Title: ATP6V0D2, V-type proton ATPase subunit, Sus scrofa

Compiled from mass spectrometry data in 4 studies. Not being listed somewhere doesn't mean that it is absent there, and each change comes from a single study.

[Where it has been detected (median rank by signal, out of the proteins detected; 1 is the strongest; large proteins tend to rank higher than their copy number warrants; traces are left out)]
  pancreatic ductal organoids  #2200 of 8300 (1 study)
  cerebral cortex  #2000 of 4600 (1 study)
  anterior pituitary cells  #3200 of 6400 (1 study)
  pancreas  #3500 of 6900 (1 study)